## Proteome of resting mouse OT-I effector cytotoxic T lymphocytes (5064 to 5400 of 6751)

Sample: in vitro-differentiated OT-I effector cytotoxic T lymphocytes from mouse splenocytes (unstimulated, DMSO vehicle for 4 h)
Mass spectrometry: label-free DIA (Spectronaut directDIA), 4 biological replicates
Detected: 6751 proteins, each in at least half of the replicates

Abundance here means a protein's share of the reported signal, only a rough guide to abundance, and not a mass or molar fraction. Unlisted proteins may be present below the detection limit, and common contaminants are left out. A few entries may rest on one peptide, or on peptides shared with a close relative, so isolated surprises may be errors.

gene_name	protein	abundance (ppm)
Tmem106b	Transmembrane protein 106B	2.9
Siae	Sialate O-acetylesterase	2.9
Ing2	Inhibitor of growth protein 2	2.9
Slc28a2	Sodium/nucleoside cotransporter 2	2.8
Poc5	Centrosomal protein POC5	2.8
Wdr45	WD repeat domain phosphoinositide-interacting protein 4	2.8
Rnf14	E3 ubiquitin-protein ligase RNF14	2.8
Nfx1	Transcriptional repressor NF-X1	2.8
Map3k21	Mitogen-activated protein kinase kinase kinase 21	2.8
Baiap2	BAR/IMD domain-containing adapter protein 2	2.8
Gcsh	Glycine cleavage system H protein, mitochondrial	2.8
Cks2	Cyclin-dependent kinases regulatory subunit 2	2.8
Arfip2	Arfaptin-2	2.8
Znf511	Zinc finger protein 511	2.8
Wrap53	Telomerase Cajal body protein 1	2.8
Samd1	Sterile alpha motif domain-containing protein 1	2.8
Gemin7	Gem-associated protein 7	2.8
Rnaseh1	Ribonuclease H1	2.8
Scnm1	Sodium channel modifier 1	2.8
Mccc1	Methylcrotonoyl-CoA carboxylase subunit alpha, mitochondrial	2.8
Qpctl	Glutaminyl-peptide cyclotransferase-like protein	2.8
Stxbp1	Syntaxin-binding protein 1	2.8
H2bc18	Histone H2B type 2-B	2.8
Lamtor5	Ragulator complex protein LAMTOR5	2.8
Otud7b	OTU domain-containing protein 7B	2.8
Nadk	NAD kinase	2.8
Dnttip1	Deoxynucleotidyltransferase terminal-interacting protein 1	2.8
Vamp4	Vesicle-associated membrane protein 4	2.8
Rfx7	DNA-binding protein RFX7	2.7
Txlng	Gamma-taxilin	2.7
Zc3h7a	Zinc finger CCCH type-containing 7 A	2.7
Arl2bp	ADP-ribosylation factor-like protein 2-binding protein	2.7
Alg10b	Dol-P-Glc:Glc(2)Man(9)GlcNAc(2)-PP-Dol alpha-1,2-glucosyltransferase	2.7
Hacl1	2-hydroxyacyl-CoA lyase 1	2.7
Mybl1	Myb-related protein A	2.7
Tpcn1	Two pore calcium channel protein 1	2.7
Slmap	Sarcolemmal membrane-associated protein	2.7
Casp7	Caspase-7	2.7
Gzmd	Granzyme D	2.7
Spice1	Spindle and centriole-associated protein 1	2.7
Ttc13	Tetratricopeptide repeat domain 13	2.7
Tbc1d22a	TBC1 domain family member 22A	2.7
Mcf2l	Guanine nucleotide exchange factor DBS	2.7
Pdrg1	p53 and DNA damage-regulated protein 1	2.7
Zcchc9	Zinc finger CCHC domain-containing protein 9	2.7
Q8VCE4	Uncharacterized protein C9orf40 homolog	2.7
Tpm1	Tropomyosin alpha-1 chain	2.7
Stx17	Syntaxin-17	2.7
Q91V76	Ester hydrolase C11orf54 homolog	2.7
Zgpat	Zinc finger CCCH-type with G patch domain-containing protein	2.7
Srgn	Serglycin	2.7
Cep41	Centrosomal protein of 41 kDa	2.7
Pts	6-pyruvoyl tetrahydrobiopterin synthase	2.7
Exog	Nuclease EXOG, mitochondrial	2.7
Mrgbp	MRG/MORF4L-binding protein	2.7
Kif3a	Kinesin-like protein KIF3A	2.7
Mgst3	Glutathione S-transferase 3, mitochondrial	2.7
Tspan13	Tetraspanin-13	2.7
Vav3	Guanine nucleotide exchange factor VAV3	2.7
Hdac8	Histone deacetylase 8	2.7
Tm6sf1	Transmembrane 6 superfamily member 1	2.7
Glul	Glutamine synthetase	2.7
Castor1	Cytosolic arginine sensor for mTORC1 subunit 1	2.6
Timm17a	Mitochondrial import inner membrane translocase subunit Tim17-A	2.6
Kptn	KICSTOR complex protein kaptin	2.6
Mug1	Murinoglobulin-1	2.6
Irgq	Immunity-related GTPase family Q protein	2.6
Mlf2	Myeloid leukemia factor 2	2.6
Mbp	Myelin basic protein	2.6
Rcc1l	RCC1-like G exchanging factor-like protein	2.6
Tmem41b	Transmembrane protein 41B	2.6
Q922M7	Ashwin	2.6
Isca1	Iron-sulfur cluster assembly 1 homolog, mitochondrial	2.6
Slbp	Histone RNA hairpin-binding protein	2.6
Mif4gd	MIF4G domain-containing protein	2.6
Tmem168	Transmembrane protein 168	2.6
Ptdss1	Phosphatidylserine synthase 1	2.6
Ibtk	Inhibitor of Bruton tyrosine kinase	2.6
Ormdl2	ORM1-like protein 2	2.6
Dock5	Dedicator of cytokinesis protein 5	2.6
Arnt	Aryl hydrocarbon receptor nuclear translocator	2.6
Rpusd4	Pseudouridylate synthase RPUSD4, mitochondrial	2.6
Apoe	Apolipoprotein E	2.6
Hmgn1	Non-histone chromosomal protein HMG-14	2.6
Bcas3	BCAS3 microtubule associated cell migration factor	2.6
Ablim3	Actin-binding LIM protein 3	2.6
Slc38a10	Solute carrier family 38 member 10	2.6
Uxs1	UDP-glucuronic acid decarboxylase 1	2.6
Ndufb1	NADH dehydrogenase [ubiquinone] 1 beta subcomplex subunit 1	2.6
Pex19	Peroxisomal biogenesis factor 19	2.5
Pold4	DNA polymerase delta subunit 4	2.5
Slc25a32	Solute carrier family 25 member 32	2.5
Blnk	B-cell linker protein	2.5
Gpr108	Protein GPR108	2.5
Muc19	Mucin-19	2.5
Brms1	Breast cancer metastasis-suppressor 1 homolog	2.5
Adissp	Adipose-secreted signaling protein	2.5
Milr1	Allergin-1	2.5
Timm8a1	Mitochondrial import inner membrane translocase subunit Tim8 A	2.5
Ydjc	Carbohydrate deacetylase	2.5
Pon2	Serum paraoxonase/arylesterase 2	2.5
Bhlhe40	Class E basic helix-loop-helix protein 40	2.5
Znf280c	Zinc finger protein 280C	2.5
Gpr171	G-protein coupled receptor 171	2.5
Slc35a3	UDP-N-acetylglucosamine transporter	2.5
Ripk2	Receptor-interacting serine/threonine-protein kinase 2	2.5
Spryd7	SPRY domain-containing protein 7	2.5
Vars2	Valine--tRNA ligase, mitochondrial	2.5
Fhl2	Four and a half LIM domains protein 2	2.5
Hook2	Protein Hook homolog 2	2.5
Itpk1	Inositol-tetrakisphosphate 1-kinase	2.5
Sla	Src-like-adapter	2.5
Uxt	Protein UXT	2.5
Pot1	Protection of telomeres protein 1	2.5
Cwf19l2	CWF19-like protein 2	2.5
Hemk2	Methyltransferase HEMK2	2.5
Kmt2a	Histone-lysine N-methyltransferase 2A	2.5
Sgk3	Serine/threonine-protein kinase Sgk3	2.5
Pggt1b	Geranylgeranyl transferase type-1 subunit beta	2.4
Zfc3h1	Zinc finger, C3H1-type-containing	2.4
Gnaq	Guanine nucleotide-binding protein G(q) subunit alpha	2.4
Pxk	PX domain-containing protein kinase-like protein	2.4
Gtf3a	Transcription factor IIIA	2.4
Asb2	Ankyrin repeat and SOCS box protein 2	2.4
Abca2	ATP-binding cassette sub-family A member 2	2.4
Kansl3	KAT8 regulatory NSL complex subunit 3	2.4
Acbd5	Acyl-CoA-binding domain-containing protein 5	2.4
Ift27	Intraflagellar transport protein 27 homolog	2.4
Tmem263	Transmembrane protein 263	2.4
Mark3	MAP/microtubule affinity-regulating kinase 3	2.4
Chchd5	Coiled-coil-helix-coiled-coil-helix domain-containing protein 5	2.4
Adnp2	Activity-dependent neuroprotector homeobox protein 2	2.4
Prmt9	Protein arginine N-methyltransferase 9	2.4
Pip5k1a	Phosphatidylinositol 4-phosphate 5-kinase type-1 alpha	2.4
Mars2	Methionine--tRNA ligase, mitochondrial	2.4
Trmt10a	tRNA methyltransferase 10 homolog A	2.4
Yju2	Splicing factor YJU2	2.4
Ascc1	Activating signal cointegrator 1 complex subunit 1	2.4
Tmem245	Transmembrane protein 245	2.4
Abhd11	sn-1-specific diacylglycerol lipase ABHD11	2.4
Tlk1	Serine/threonine-protein kinase tousled-like 1	2.4
Tipin	TIMELESS-interacting protein	2.4
Tbrg1	Transforming growth factor beta regulator 1	2.4
Slc39a11	Zinc transporter ZIP11	2.4
Ikzf4	Zinc finger protein Eos	2.4
Erich1	Glutamate-rich 1	2.4
Spdl1	Protein Spindly	2.4
St6galnac2	Alpha-N-acetylgalactosaminide alpha-2,6-sialyltransferase 2	2.4
Gnptg	N-acetylglucosamine-1-phosphotransferase subunit gamma	2.4
Eif2ak3	Eukaryotic translation initiation factor 2-alpha kinase 3	2.4
Rbm45	RNA-binding protein 45	2.4
Atp9b	Probable phospholipid-transporting ATPase IIB	2.4
Procr	Endothelial protein C receptor	2.4
TMEM229B	Transmembrane protein 229B	2.4
Fam111a	Serine protease FAM111A	2.4
Nr2c2	Nuclear receptor subfamily 2 group C member 2	2.3
Ttc33	Tetratricopeptide repeat protein 33	2.3
Cmip	C-Maf-inducing protein	2.3
Mrpl54	Large ribosomal subunit protein mL54	2.3
Chchd1	Small ribosomal subunit protein mS37	2.3
Slc30a6	Zinc transporter 6	2.3
Wwp2	NEDD4-like E3 ubiquitin-protein ligase WWP2	2.3
Mrpl34	Large ribosomal subunit protein bL34m	2.3
Cdc42se2	CDC42 small effector protein 2	2.3
Shkbp1	SH3KBP1-binding protein 1	2.3
Mtss1	Protein MTSS 1	2.3
Sh2b1	SH2B adapter protein 1	2.3
Gabpb1	GA-binding protein subunit beta-1	2.3
Tmc5	Transmembrane channel-like protein 5	2.3
Mafk	Transcription factor MafK	2.3
Tnfrsf1b	Tumor necrosis factor receptor superfamily member 1B	2.3
Kbtbd2	Kelch repeat and BTB domain-containing protein 2	2.3
Cib1	Calcium and integrin-binding protein 1	2.3
B3galt6	Beta-1,3-galactosyltransferase 6	2.3
Arid4b	AT-rich interactive domain-containing protein 4B	2.3
RO60	RNA-binding protein Ro60	2.3
Lrrc32	Transforming growth factor beta activator LRRC32	2.3
Irf9	Interferon regulatory factor 9	2.3
Kdm1b	Lysine-specific histone demethylase 1B	2.3
Gpatch11	G patch domain-containing protein 11	2.3
Cuedc2	CUE domain-containing protein 2	2.3
Ggt7	Glutathione hydrolase 7	2.3
Zdhhc6	Palmitoyltransferase ZDHHC6	2.3
Mast3	Microtubule-associated serine/threonine-protein kinase 3	2.3
Ccr7	C-C chemokine receptor type 7	2.3
Rad9a	Cell cycle checkpoint control protein RAD9A	2.3
Casc3	Protein CASC3	2.3
Clptm1l	Lipid scramblase CLPTM1L	2.3
Zfyve19	Abscission/NoCut checkpoint regulator	2.3
Cd68	Macrosialin	2.2
Setx	Probable helicase senataxin	2.2
Otud5	OTU domain-containing protein 5	2.2
Arl14ep	ARL14 effector protein	2.2
Sidt2	SID1 transmembrane family member 2	2.2
Erc1	ELKS/Rab6-interacting/CAST family member 1	2.2
Ercc1	DNA excision repair protein ERCC-1	2.2
Coq4	Ubiquinone biosynthesis protein COQ4 homolog, mitochondrial	2.2
Arhgef18	Rho guanine nucleotide exchange factor 18	2.2
Lamtor4	Ragulator complex protein LAMTOR4	2.2
Iqcb1	IQ calmodulin-binding motif-containing protein 1	2.2
Nabp2	SOSS complex subunit B1	2.2
Mafg	Transcription factor MafG	2.2
Smpd1	Sphingomyelin phosphodiesterase	2.2
Gnptab	N-acetylglucosamine-1-phosphotransferase subunits alpha/beta	2.2
Trappc10	Trafficking protein particle complex subunit 10	2.2
Selenoo	Protein adenylyltransferase SelO, mitochondrial	2.2
Sirt5	NAD-dependent protein deacylase sirtuin-5, mitochondrial	2.2
Lsm11	U7 snRNA-associated Sm-like protein LSm11	2.2
Cenph	Centromere protein H	2.2
Zdhhc21	Palmitoyltransferase ZDHHC21	2.2
Ark2n	Protein ARK2N	2.2
Khdc4	KH homology domain-containing protein 4	2.2
Rhbdf2	Inactive rhomboid protein 2	2.2
Tada1	Transcriptional adapter 1	2.2
Ing5	Inhibitor of growth protein 5	2.2
Acss1	Acetyl-coenzyme A synthetase 2-like, mitochondrial	2.2
Ephx1	Epoxide hydrolase 1	2.2
Q9D7E4	UPF0449 protein C19orf25 homolog	2.2
Decr2	Peroxisomal 2,4-dienoyl-CoA reductase [(3E)-enoyl-CoA-producing]	2.2
Uba1y	Ubiquitin-like modifier-activating enzyme 1 Y	2.2
Mrpl33	Large ribosomal subunit protein bL33m	2.2
Cdyl2	Chromodomain Y-like protein 2	2.2
Supt20h	Transcription factor SPT20 homolog	2.1
Nmnat1	Nicotinamide/nicotinic acid mononucleotide adenylyltransferase 1	2.1
Atg4a	Cysteine protease ATG4A	2.1
Clasrp	CLK4-associating serine/arginine rich protein	2.1
Ypel5	Protein yippee-like 5	2.1
Shq1	Protein SHQ1 homolog	2.1
Pttg1	Securin	2.1
Ccdc90b	Coiled-coil domain-containing protein 90B, mitochondrial	2.1
Gtf2a1	Transcription initiation factor IIA subunit 1	2.1
Ezh1	Histone-lysine N-methyltransferase EZH1	2.1
Golim4	Golgi integral membrane protein 4	2.1
Fam210a	Protein FAM210A	2.1
Cenpi	Centromere protein I	2.1
Ino80	Chromatin-remodeling ATPase INO80	2.1
Cript	Cysteine-rich PDZ-binding protein	2.1
Etv3	ETS translocation variant 3	2.1
Nmrk1	Nicotinamide riboside kinase 1	2.1
Zcchc4	rRNA N(6)-adenosine-methyltransferase ZCCHC4	2.1
Atxn3	Ataxin-3	2.1
Prkci	Protein kinase C iota type	2.1
Trdmt1	tRNA (cytosine(38)-C(5))-methyltransferase	2.1
Maged2	Maged2 protein	2.1
Mt-Cyb	Cytochrome b	2.1
Prelid2	PRELI domain-containing protein 2	2.1
Cln5	Bis(monoacylglycero)phosphate synthase CLN5	2.1
Tmem201	Transmembrane protein 201	2.1
Cyb5r4	Cytochrome b5 reductase 4	2.1
Dgat1	Diacylglycerol O-acyltransferase 1	2.1
Ptpn3	Tyrosine-protein phosphatase non-receptor type 3	2.1
Dus4l	tRNA-dihydrouridine(20a/20b) synthase [NAD(P)+]-like	2.1
Papolg	Poly(A) polymerase gamma	2
Wdsub1	WD repeat, SAM and U-box domain-containing protein 1	2
Bsdc1	BSD domain-containing protein 1	2
Bloc1s4	Biogenesis of lysosome-related organelles complex 1 subunit 4	2
Casp9	Caspase-9	2
Csrp2	Cysteine and glycine-rich protein 2	2
Nagpa	N-acetylglucosamine-1-phosphodiester alpha-N-acetylglucosaminidase	2
Nlrc5	Protein NLRC5	2
Eif4e2	Eukaryotic translation initiation factor 4E type 2	2
Fmc1	Protein FMC1 homolog	2
Mmab	Corrinoid adenosyltransferase MMAB	2
Trappc2	Trafficking protein particle complex subunit 2	2
Taf12	Transcription initiation factor TFIID subunit 12	2
Nup42	Nucleoporin NUP42	2
Brf1	Transcription factor IIIB 90 kDa subunit	2
Phc2	Polyhomeotic-like protein 2	2
Slc35f2	Solute carrier family 35 member F2	2
Arln	Sarcoplasmic/endoplasmic reticulum calcium ATPase regulator ARLN	2
Setd6	N-lysine methyltransferase SETD6	2
Fra10ac1	Protein FRA10AC1 homolog	2
Cnot4	CCR4-NOT transcription complex subunit 4	2
Mtfr1l	Mitochondrial fission regulator 1-like	2
Uqcc2	Ubiquinol-cytochrome c reductase complex assembly factor 2	2
Bet1	BET1 homolog	2
Fam3a	Protein FAM3A	2
Ctu1	Cytoplasmic tRNA 2-thiolation protein 1	2
Letmd1	LETM1 domain-containing protein 1	2
Tonsl	Tonsoku-like protein	2
Ube2b	Ubiquitin-conjugating enzyme E2 B	2
Ubap1	Ubiquitin-associated protein 1	2
Tmem260	Protein O-mannosyl-transferase TMEM260	2
Atg16l1	Autophagy-related protein 16-1	2
Rgs1	Regulator of G-protein signaling 1	2
Slc1a4	Neutral amino acid transporter A	2
Brd9	Bromodomain-containing protein 9	2
Dnajb12	DnaJ homolog subfamily B member 12	2
Arrdc1	Arrestin domain-containing protein 1	2
Anks1a	Ankyrin repeat and SAM domain-containing protein 1A	2
Ankmy2	Ankyrin repeat and MYND domain-containing protein 2	2
Med6	Mediator of RNA polymerase II transcription subunit 6	2
Hps5	BLOC-2 complex member HPS5	2
Slamf1	Signaling lymphocytic activation molecule	2
Prorsd1	Prolyl-tRNA synthetase associated domain-containing protein 1	1.9
Atf2	Cyclic AMP-dependent transcription factor ATF-2	1.9
Lgals8	Galectin-8	1.9
Adam17	Disintegrin and metalloproteinase domain-containing protein 17	1.9
Dis3l	DIS3-like exonuclease 1	1.9
Rufy1	RUN and FYVE domain-containing protein 1	1.9
Cln6	Ceroid-lipofuscinosis, neuronal 6	1.9
Itpkb	Kinase	1.9
Eef1akmt4-Ece2/Eef1akmt4	EEF1AKMT4-ECE2 readthrough transcript protein	1.9
Borcs6	BLOC-1-related complex subunit 6	1.9
Tec	Tyrosine-protein kinase Tec	1.9
Melk	Maternal embryonic leucine zipper kinase	1.9
Cradd	Death domain-containing protein CRADD	1.9
Nudt7	Peroxisomal coenzyme A diphosphatase NUDT7	1.9
Rhbdd1	Rhomboid-related protein 4	1.9
Yeats2	YEATS domain-containing protein 2	1.9
Gabpb2	GA-binding protein subunit beta-2	1.9
Wdr7	WD repeat-containing protein 7	1.9
Plcb2	1-phosphatidylinositol 4,5-bisphosphate phosphodiesterase beta-2	1.9
Haus2	HAUS augmin-like complex subunit 2	1.9
Chmp6	Charged multivesicular body protein 6	1.9
Ttpal	Alpha-tocopherol transfer protein-like	1.9
Snx4	Sorting nexin-4	1.9
Nudt8	Mitochondrial coenzyme A diphosphatase NUDT8	1.9
Xaf1	XIAP-associated factor 1	1.9
A2A716	Oxysterol-binding protein	1.9
Ciao3	Cytosolic iron-sulfur assembly component 3	1.9
Gstt3	Glutathione S-transferase theta-3	1.9
Bet1l	BET1-like protein	1.9
Gstcd	Glutathione S-transferase C-terminal domain-containing protein	1.9
Q9D2X8	Uncharacterized protein C8orf76 homolog	1.9
Atp6v1b1	V-type proton ATPase subunit B, kidney isoform	1.9
Tbc1d25	TBC1 domain family member 25	1.9
Usp11	Ubiquitin carboxyl-terminal hydrolase 11	1.9
Bnip2	BCL2/adenovirus E1B 19 kDa protein-interacting protein 2	1.9
Abtb2	Ankyrin repeat and BTB/POZ domain-containing protein 2	1.9
Pms1	PMS1 homolog 1, mismatch repair system component	1.9
Fbxw11	F-box/WD repeat-containing protein 11	1.9
Klrd1	Natural killer cells antigen CD94	1.9
Polr3k	DNA-directed RNA polymerase III subunit RPC10	1.9
Cdk8	Cyclin-dependent kinase 8	1.8
Kctd10	BTB/POZ domain-containing adapter for CUL3-mediated RhoA degradation protein 3	1.8
Slc25a51	Mitochondrial nicotinamide adenine dinucleotide transporter SLC25A51	1.8